**Lipids and anionic metabolites in wild-type mouse hindbrain at postnatal day 22 (negative-mode LC-MS)**

Hindbrains from 22-day-old wild-type C57BL/6N mice were homogenized and measured in negative ion mode, which captures free fatty acids, lysophospholipids and acidic small molecules. They are age-matched controls for twitcher mice, which model the demyelinating disorder Krabbe disease.

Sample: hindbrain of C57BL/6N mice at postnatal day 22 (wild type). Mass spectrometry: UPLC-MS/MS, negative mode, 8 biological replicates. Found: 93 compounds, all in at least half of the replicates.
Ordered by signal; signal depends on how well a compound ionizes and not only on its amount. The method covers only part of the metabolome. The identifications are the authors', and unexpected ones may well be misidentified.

Stearic acid; Arachidonic acid; Palmitic acid; DHA; FA 22:4; N-Acetylaspartic acid; Inosine; Linoleic acid; LPS 18:0 (tentative); FA 20:1; LPI 18:0; Palmitoleic acid; LPE 22:6 (tentative); FA 20:3; LPE 18:1; LPE 16:0; Myristic acid; FA 20:2; FA 22:5; LPE 18:1 (tentative); LPI 16:0 (tentative).
LPE 20:4 (tentative); Uridine; LPE P-18:0 (tentative); Hypoxanthine; FA 17:0; LPE P-16:0 (tentative); Homocarnosine; FA 20:0; LPI 20:4 (tentative); FA 22:1; Pyroglutamic acid; LPS 18:1; LPE P-18:1 (tentative); Pentadecanoic acid; LPG 18:1 (tentative); FA 17:1; LPI 18:1 (tentative); 15-HETE; MG 18:1; Mead acid; 12-HETE.
Carnosine; LPC 22:6 (tentative); Oleoyl ethanolamide; Dihydroxyacetone phosphate; EPA; LPG 16:0 (tentative); 5-HETE; FA 18:3; Histidine; MG 20:4; Palmitoyl ethanolamide; LPE 20:1 (tentative); 15-Methylpalmitic acid or 2-Methylpalmitic acid; FA 22:2; FA 19:1; LPE 16:1 (tentative); Nonadecanoic acid; LPS 18:1 (tentative); LPS 16:0 (tentative); LPI 18:0 (tentative); 2-Hydroxystearic acid.
FAD; Indoxyl sulfate; MG 22:6; MG 18:2; N-Acetylmethionine; 2-Hydroxypalmitic acid; S-Adenosylhomocysteine; Anserine; N-Acetylalanine: seen in 7 of 8; UDP-glucuronic acid; Pseudouridine; Hexose bisphosphate; Prostaglandin E2; 3-(4-Hydroxyphenyl)lactic acid; Nonanoic acid; ATP; Dephospho-CoA; Succinic acid; CoA; Taurocholic acid; GDP-fucose.
FA 14:1; FA 6:0; Adenylosuccinic acid; FMN; Tauromuricholic acid; cis-Aconitic acid; N-Acetylthreonine; ADP; MG 14:0: seen in 6 of 8.

Stearic, arachidonic and palmitic acids, DHA and docosatetraenoic acid (FA 22:4) head the list, the same acyl chains that are abundant in brain membranes. Because phospholipid breakdown releases free fatty acids quickly after death, these levels are sensitive to handling. N-acetylaspartate and a range of lysophosphatidylethanolamines and lysophosphatidylinositols are also well represented.